Title: PE 18:0_20:4;O

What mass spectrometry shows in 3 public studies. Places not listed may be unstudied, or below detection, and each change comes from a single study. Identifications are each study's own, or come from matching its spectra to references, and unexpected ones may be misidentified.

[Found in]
* MDA-MB-231 cells (Homo sapiens) | 1 study
* liver (Mus musculus) | 1 study

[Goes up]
* human MDA-MB-231 breast cancer cells | 1 µM RSL3 vs DMSO, 2 h | 1.8x (n=5)
* human MDA-MB-231 breast cancer cells | 1 µM RSL3 vs DMSO, 4 h | 2.3x (n=3)
* human MDA-MB-231 breast cancer cells | 10 µM RSL3 vs DMSO, 2 h | 1.9x (n=6)
* human MDA-MB-231 breast cancer cells | 10 µM RSL3 vs DMSO, 4 h | 2x (n=3)
* human MDA-MB-231 breast cancer cells | 1 µM RSL3 (2 h) vs DMSO | 2.1x (n=6)
* human MDA-MB-231 breast cancer cells | 10 µM RSL3 (2 h) vs DMSO | 2x (n=3)
* human MDA-MB-231 breast cancer cells | 1 µM compound 1 (2 h) vs DMSO | 2.3x (n=3)
* human MDA-MB-231 breast cancer cells | 3 µM compound 1 (2 h) vs DMSO | 2.9x (n=3); this study has 6 more such comparisons

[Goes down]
* human MDA-MB-231 breast cancer cells | Zeb1 knockdown vs control shRNA, DMSO, 2 h | 3.3x (n=3)
* human MDA-MB-231 breast cancer cells | Zeb1 knockdown vs control shRNA, 1 µM RSL3, 2 h | 4.6x (n=3)
* human MDA-MB-231 breast cancer cells | RSL3 plus ferrostatin-1 vs RSL3 alone, 1 µM RSL3 for 2 h | 2.7x (n=3)